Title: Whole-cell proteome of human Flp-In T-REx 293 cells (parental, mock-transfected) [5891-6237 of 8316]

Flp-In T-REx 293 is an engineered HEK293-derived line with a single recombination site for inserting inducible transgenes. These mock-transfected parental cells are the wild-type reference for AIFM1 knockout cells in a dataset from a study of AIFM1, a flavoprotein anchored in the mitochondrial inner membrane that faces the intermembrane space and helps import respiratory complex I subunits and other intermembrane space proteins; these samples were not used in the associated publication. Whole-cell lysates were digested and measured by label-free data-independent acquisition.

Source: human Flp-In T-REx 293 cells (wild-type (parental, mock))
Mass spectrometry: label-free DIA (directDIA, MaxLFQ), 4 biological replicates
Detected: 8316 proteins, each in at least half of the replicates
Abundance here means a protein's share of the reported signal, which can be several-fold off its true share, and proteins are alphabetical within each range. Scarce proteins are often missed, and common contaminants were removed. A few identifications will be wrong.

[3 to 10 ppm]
gene	description
ABCB8	Mitochondrial potassium channel ATP-binding subunit
ACAD10	Acyl-CoA dehydrogenase family member 10
ACAT2	Acetyl-CoA acetyltransferase, cytosolic
AFG1L	AFG1-like ATPase
AGO3	Protein argonaute-3
AHDC1	Transcription factor Gibbin
ALX4	Homeobox protein aristaless-like 4
ANKRD50	Ankyrin repeat domain-containing protein 50
AP1G2	AP-1 complex subunit gamma-like 2
AREL1	Apoptosis-resistant E3 ubiquitin protein ligase 1
ARHGAP10	Rho GTPase-activating protein 10
ARID4A	AT-rich interactive domain-containing protein 4A
ARL14EP	ARL14 effector protein
ARSB	Arylsulfatase B
AS3MT	Arsenite methyltransferase
ASAP1	Arf-GAP with SH3 domain, ANK repeat and PH domain-containing protein 1
ASB7	Ankyrin repeat and SOCS box protein 7
ASNSD1	Asparagine synthetase domain-containing protein 1
ASXL1	Polycomb group protein ASXL1
ATF2	Cyclic AMP-dependent transcription factor ATF-2
ATG13	Autophagy-related protein 13
ATL3	Atlastin-3
ATP11A	Phospholipid-transporting ATPase IH
ATP9A	Probable phospholipid-transporting ATPase IIA
ATXN1	Ataxin-1
ATXN1L	Ataxin-1-like
AVL9	Late secretory pathway protein AVL9 homolog
BAHCC1	BAH and coiled-coil domain-containing protein 1
BCL9	B-cell CLL/lymphoma 9 protein
BID	BH3-interacting domain death agonist
BIRC5	Baculoviral IAP repeat-containing protein 5
BRF1	Transcription factor IIIB 90 kDa subunit
BRF2	Transcription factor IIIB 50 kDa subunit
BTG1	Protein BTG1
C2orf69	Mitochondrial protein C2orf69
C6orf132	Uncharacterized protein C6orf132
C7orf25	UPF0415 protein C7orf25
CBR4	3-oxoacyl-[acyl-carrier-protein] reductase
CCDC102A	Coiled-coil domain-containing protein 102A
CCDC8	Coiled-coil domain-containing protein 8
CCHCR1	Coiled-coil alpha-helical rod protein 1
CDC25A	M-phase inducer phosphatase 1
CDC7	Cell division cycle 7-related protein kinase
CDK10	Cyclin-dependent kinase 10
CENATAC	Centrosomal AT-AC splicing factor
CEP89	Centrosomal protein of 89 kDa
CGNL1	Cingulin-like protein 1
CHCHD6	MICOS complex subunit MIC25
CHSY1	Chondroitin sulfate synthase 1
CINP	Cyclin-dependent kinase 2-interacting protein
CLHC1	Clathrin heavy chain linker domain-containing protein 1
CNOT6	CCR4-NOT transcription complex subunit 6
COL2A1	Collagen alpha-1(II) chain
COMMD1	COMM domain-containing protein 1
COMMD2	COMM domain-containing protein 2
COMMD5	COMM domain-containing protein 5
COP1	E3 ubiquitin-protein ligase COP1
COX19	Cytochrome c oxidase assembly protein COX19
CRADD	Death domain-containing protein CRADD
CRAT	Carnitine O-acetyltransferase
CRK	Adapter molecule crk
CRY1	Cryptochrome-1
CTDSP2	Carboxy-terminal domain RNA polymerase II polypeptide A small phosphatase 2
CTTNBP2	Cortactin-binding protein 2
CUX2	Homeobox protein cut-like 2
DAAM2	Disheveled-associated activator of morphogenesis 2
DCLK2	Serine/threonine-protein kinase DCLK2
DCP1B	mRNA-decapping enzyme 1B
DENND1A	DENN domain-containing protein 1A
DENND6A	Protein DENND6A
DEPDC1	DEP domain-containing protein 1A
DEPDC7	DEP domain-containing protein 7
DHX32	Putative pre-mRNA-splicing factor ATP-dependent RNA helicase DHX32
DIXDC1	Dixin
DLC1	Rho GTPase-activating protein 7
DMRT3	Doublesex- and mab-3-related transcription factor 3
DMXL2	DmX-like protein 2
DNAAF2	Protein kintoun
DNAJB2	DnaJ homolog subfamily B member 2
DNMBP	Dynamin-binding protein
DSC2	Desmocollin-2
DYRK1B	Dual specificity tyrosine-phosphorylation-regulated kinase 1B
EMC3	ER membrane protein complex subunit 3
EMILIN3	EMILIN-3
ENDOG	Endonuclease G, mitochondrial
EPB41L5	Band 4.1-like protein 5
EPHB3	Ephrin type-B receptor 3
EPSTI1	Epithelial-stromal interaction protein 1
ESRRA	Steroid hormone receptor ERR1
EXOG	Nuclease EXOG, mitochondrial
FAM117B	Protein FAM117B
FAM177A1	Protein FAM177A1
FAM219A	Protein FAM219A
FAM83H	Protein FAM83H
FAM98C	Protein FAM98C
FANCB	Fanconi anemia group B protein
FARP2	FERM, ARHGEF and pleckstrin domain-containing protein 2
FBRSL1	Fibrosin-1-like protein
FBXL19	F-box/LRR-repeat protein 19
FBXO21	F-box only protein 21
FBXO45	F-box/SPRY domain-containing protein 1
FEM1A	Protein fem-1 homolog A
FEZ2	Fasciculation and elongation protein zeta-2
FGFR1OP2	FGFR1 oncogene partner 2
FHIP1B	FHF complex subunit HOOK-interacting protein 1B
FLCN	Folliculin
FLT1	Vascular endothelial growth factor receptor 1
FOXM1	Forkhead box protein M1
FOXO3	Forkhead box protein O3
FPGT	Fucose-1-phosphate guanylyltransferase
FRAS1	Extracellular matrix organizing protein FRAS1
FTH1	Ferritin heavy chain
GALK2	N-acetylgalactosamine kinase
GATA3	Trans-acting T-cell-specific transcription factor GATA-3
GATC	Glutamyl-tRNA(Gln) amidotransferase subunit C, mitochondrial
GBX2	Homeobox protein GBX-2
GDPGP1	GDP-D-glucose phosphorylase 1
GET1	Guided entry of tail-anchored proteins factor 1
GLTP	Glycolipid transfer protein
GNPTAB	N-acetylglucosamine-1-phosphotransferase subunits alpha/beta
GPBP1L1	Vasculin-like protein 1
GPRC5C	G-protein coupled receptor family C group 5 member C
GRAMD4	GRAM domain-containing protein 4
GUCD1	Protein GUCD1
HINT2	Adenosine 5'-monophosphoramidase HINT2
HLA-E	HLA class I histocompatibility antigen, alpha chain E
HLA-F	HLA class I histocompatibility antigen, alpha chain F
IL6ST	Interleukin-6 receptor subunit beta
ILK	Scaffold protein ILK
IMPA2	Inositol monophosphatase 2
INPP4A	Inositol polyphosphate-4-phosphatase type I A
IPPK	Inositol-pentakisphosphate 2-kinase
IQSEC2	IQ motif and SEC7 domain-containing protein 2
IRAK4	Interleukin-1 receptor-associated kinase 4
ISCA2	Iron-sulfur cluster assembly 2 homolog, mitochondrial
ITGA8	Integrin alpha-8
ITGB1BP1	Integrin beta-1-binding protein 1
JAM2	Junctional adhesion molecule B
KAZN	Kazrin
KDM4D	Lysine-specific demethylase 4D
KIAA0930	Uncharacterized protein KIAA0930
KIF16B	Kinesin-like protein KIF16B
KLF3	Krueppel-like factor 3
KLHDC10	Kelch domain-containing protein 10
KLHL21	Kelch-like protein 21
KLHL8	Kelch-like protein 8
LARGE1	Xylosyl- and glucuronyltransferase LARGE1
LATS2	Serine/threonine-protein kinase LATS2
LGALS8	Galectin-8
LMBRD1	Lysosomal cobalamin transport escort protein LMBD1
LMBRD2	G-protein coupled receptor-associated protein LMBRD2
LPP	Lipoma-preferred partner
LRFN3	Leucine-rich repeat and fibronectin type-III domain-containing protein 3
LSM11	U7 snRNA-associated Sm-like protein LSm11
LYSMD1	LysM and putative peptidoglycan-binding domain-containing protein 1
MAD2L2	Mitotic spindle assembly checkpoint protein MAD2B
MANBA	Beta-mannosidase
MANEAL	Glycoprotein endo-alpha-1,2-mannosidase-like protein
MAP3K21	Mitogen-activated protein kinase kinase kinase 21
MAPKBP1	Mitogen-activated protein kinase-binding protein 1
MAST4	Microtubule-associated serine/threonine-protein kinase 4
MCPH1	Microcephalin
MED6	Mediator of RNA polymerase II transcription subunit 6
MEIS1	Homeobox protein Meis1
MERTK	Tyrosine-protein kinase Mer
MFSD9	Major facilitator superfamily domain-containing protein 9
MGAT2	Alpha-1,6-mannosyl-glycoprotein 2-beta-N-acetylglucosaminyltransferase
MIGA2	Mitoguardin 2
MINDY2	Ubiquitin carboxyl-terminal hydrolase MINDY-2
MINK1	Misshapen-like kinase 1
MIPOL1	Mirror-image polydactyly gene 1 protein
MKRN1	E3 ubiquitin-protein ligase makorin-1
MLKL	Mixed lineage kinase domain-like protein
MLLT6	Protein AF-17
MLXIP	MLX-interacting protein
MND1	Meiotic nuclear division protein 1 homolog
MPHOSPH9	M-phase phosphoprotein 9
MSL2	E3 ubiquitin-protein ligase MSL2
MTHFSD	Methenyltetrahydrofolate synthase domain-containing protein
MTMR12	Myotubularin-related protein 12
MTRF1L	Peptide chain release factor 1-like, mitochondrial
MTX3	Metaxin-3
MYO9A	Unconventional myosin-IXa
NAA30	N-alpha-acetyltransferase 30
NADSYN1	Glutamine-dependent NAD(+) synthetase
NCOA2	Nuclear receptor coactivator 2
NDUFAB1	Acyl carrier protein, mitochondrial
NDUFAF6	NADH dehydrogenase (ubiquinone) complex I, assembly factor 6
NEIL3	Endonuclease 8-like 3
NFIL3	Nuclear factor interleukin-3-regulated protein
NIPSNAP1	Protein NipSnap homolog 1
NKX2-5	Homeobox protein Nkx-2.5
NME7	Nucleoside diphosphate kinase homolog 7
NMT2	Glycylpeptide N-tetradecanoyltransferase 2
NOCT	Nocturnin
NOTCH1	Neurogenic locus notch homolog protein 1
NOVA1	RNA-binding protein Nova-1
NR2C1	Nuclear receptor subfamily 2 group C member 1
NSUN3	tRNA (cytosine(34)-C(5))-methyltransferase, mitochondrial
OGG1	N-glycosylase/DNA lyase
ORC6	Origin recognition complex subunit 6
OSBPL1A	Oxysterol-binding protein-related protein 1
PASK	PAS domain-containing serine/threonine-protein kinase
PDE10A	cAMP and cAMP-inhibited cGMP 3',5'-cyclic phosphodiesterase 10A
PDE3B	cGMP-inhibited 3',5'-cyclic phosphodiesterase 3B
PDE8A	High affinity cAMP-specific and IBMX-insensitive 3',5'-cyclic phosphodiesterase 8A
PECR	Peroxisomal trans-2-enoyl-CoA reductase
PEX10	Peroxisome biogenesis factor 10
PGAP1	GPI inositol-deacylase
PGAP4	GPI-N-acetylgalactosamine transferase PGAP4
PHLDB1	Pleckstrin homology-like domain family B member 1
PHLDB2	Pleckstrin homology-like domain family B member 2
PIEZO1	Piezo-type mechanosensitive ion channel component 1
PISD	Phosphatidylserine decarboxylase proenzyme, mitochondrial
PLCH1	1-phosphatidylinositol 4,5-bisphosphate phosphodiesterase eta-1
PLEKHF1	Pleckstrin homology domain-containing family F member 1
PLEKHF2	Pleckstrin homology domain-containing family F member 2
PLEKHG2	Pleckstrin homology domain-containing family G member 2
PLEKHM2	Pleckstrin homology domain-containing family M member 2
PLPBP	Pyridoxal phosphate homeostasis protein
PMM1	Phosphomannomutase 1
PPARGC1B	Peroxisome proliferator-activated receptor gamma coactivator 1-beta
PPCDC	Phosphopantothenoylcysteine decarboxylase
PPP1R13L	RelA-associated inhibitor
PPP1R14B	Protein phosphatase 1 regulatory subunit 14B
PPP3R1	Calcineurin subunit B type 1
PRKAB2	5'-AMP-activated protein kinase subunit beta-2
PRKAR1B	cAMP-dependent protein kinase type I-beta regulatory subunit
PRKCQ	Protein kinase C theta type
PROSER1	Proline and serine-rich protein 1
PRPF39	Pre-mRNA-processing factor 39
PRRC1	Protein PRRC1
PSMB3	Proteasome subunit beta type-3
PTER	N-acetyltaurine hydrolase
PTP4A2	Protein tyrosine phosphatase type IVA 2
PTPN3	Tyrosine-protein phosphatase non-receptor type 3
PTPRS	Receptor-type tyrosine-protein phosphatase S
PUSL1	tRNA pseudouridine synthase-like 1
PXDN	Peroxidasin homolog
R3HDM2	R3H domain-containing protein 2
RANBP10	Ran-binding protein 10
RAP1GAP	Rap1 GTPase-activating protein 1
RAPGEF1	Rap guanine nucleotide exchange factor 1
RBP1	Retinol-binding protein 1
RC3H2	Roquin-2
RCAN1	Calcipressin-1
REL	Proto-oncogene c-Rel
RERE	Arginine-glutamic acid dipeptide repeats protein
RETREG1	Reticulophagy regulator 1
RGS7	Regulator of G-protein signaling 7
RNASEH1	Ribonuclease H1
RNF168	E3 ubiquitin-protein ligase RNF168
RNF41	E3 ubiquitin-protein ligase NRDP1
RPP14	Ribonuclease P protein subunit p14
RPS21	Small ribosomal subunit protein eS21
RSRC2	Arginine/serine-rich coiled-coil protein 2
RTN4R	Reticulon-4 receptor
RTTN	Rotatin
SEMA3C	Semaphorin-3C
SESN1	Sestrin-1
SH3D19	SH3 domain-containing protein 19
SIMC1	SUMO-interacting motif-containing protein 1
SIRT5	NAD-dependent protein deacylase sirtuin-5, mitochondrial
SLC22A23	Solute carrier family 22 member 23
SLC25A44	Solute carrier family 25 member 44
SLC26A11	Sodium-independent sulfate anion transporter
SLC27A6	Long-chain fatty acid transport protein 6
SLC30A10	Calcium/manganese antiporter SLC30A10
SLC6A6	Sodium- and chloride-dependent taurine transporter
SLX4	Structure-specific endonuclease subunit SLX4
SMPDL3A	Cyclic GMP-AMP phosphodiesterase SMPDL3A
SNUPN	Snurportin-1
SP4	Transcription factor Sp4
SPG11	Spatacsin
SPICE1	Spindle and centriole-associated protein 1
SRGAP1	SLIT-ROBO Rho GTPase-activating protein 1
SS18L1	Calcium-responsive transactivator
STAT2	Signal transducer and activator of transcription 2
SYT11	Synaptotagmin-11
TAF1D	TATA box-binding protein-associated factor RNA polymerase I subunit D
TBC1D12	TBC1 domain family member 12
TCF3	Transcription factor E2-alpha
TCTN1	Tectonic-1
TFAP4	Transcription factor AP-4
TGFBR3	Transforming growth factor beta receptor type 3
TGIF2	Homeobox protein TGIF2
TGM2	Protein-glutamine gamma-glutamyltransferase 2
THADA	tRNA (32-2'-O)-methyltransferase regulator THADA
TIGD2	Tigger transposable element-derived protein 2
TIMM10B	Mitochondrial import inner membrane translocase subunit Tim10 B
TK2	Thymidine kinase 2, mitochondrial
TMEM248	Transmembrane protein 248
TMEM67	Meckelin
TMOD2	Tropomodulin-2
TNKS	Poly [ADP-ribose] polymerase tankyrase-1
TOMM40L	Mitochondrial import receptor subunit TOM40B
TOR2A	Torsin-2A
TP53RK	EKC/KEOPS complex subunit TP53RK
TPST1	Protein-tyrosine sulfotransferase 1
TRAF3IP1	TRAF3-interacting protein 1
TRAF4	TNF receptor-associated factor 4
TRIM21	E3 ubiquitin-protein ligase TRIM21
TRIM44	Tripartite motif-containing protein 44
TRIM45	E3 ubiquitin-protein ligase TRIM45
TRMT13	tRNA:m(4)X modification enzyme TRM13 homolog
TRMT61B	tRNA (adenine(58)-N(1))-methyltransferase, mitochondrial
TSG101	Tumor susceptibility gene 101 protein
TTLL4	Tubulin monoglutamylase TTLL4
TTMP	TPA-induced transmembrane protein
TUBGCP5	Gamma-tubulin complex component 5
TYRO3	Tyrosine-protein kinase receptor TYRO3
UBL7	Ubiquitin-like protein 7
VAV2	Guanine nucleotide exchange factor VAV2
VEZF1	Vascular endothelial zinc finger 1
VPS13D	Intermembrane lipid transfer protein VPS13D
WDFY3	WD repeat and FYVE domain-containing protein 3
WDR24	GATOR2 complex protein WDR24
WDR35	WD repeat-containing protein 35
WDR59	GATOR2 complex protein WDR59
WNT5A	Protein Wnt-5a
YEATS4	YEATS domain-containing protein 4
YWHAG	14-3-3 protein gamma
ZBED4	Zinc finger BED domain-containing protein 4
ZBTB4	Zinc finger and BTB domain-containing protein 4
ZBTB48	Zinc finger and BTB domain-containing protein 48
ZC3H8	Zinc finger CCCH domain-containing protein 8
ZDBF2	DBF4-type zinc finger-containing protein 2
ZDHHC5	Palmitoyltransferase ZDHHC5
ZFP36L2	mRNA decay activator protein ZFP36L2
ZFP82	Zinc finger protein 82 homolog
ZNF221	Zinc finger protein 221
ZNF234	Zinc finger protein 234
ZNF277	Zinc finger protein 277
ZNF324	Zinc finger protein 324A
ZNF330	Zinc finger protein 330
ZNF383	Zinc finger protein 383
ZNF436	Zinc finger protein 436
ZNF480	Zinc finger protein 480
ZNF518A	Zinc finger protein 518A
ZNF518B	Zinc finger protein 518B
ZNF616	Zinc finger protein 616
ZNF654	Zinc finger protein 654
ZNF93	Zinc finger protein 93
ZRANB1	Ubiquitin thioesterase ZRANB1
ZSCAN26	Zinc finger and SCAN domain-containing protein 26
ZSCAN29	Zinc finger and SCAN domain-containing protein 29
ZUP1	Zinc finger-containing ubiquitin peptidase 1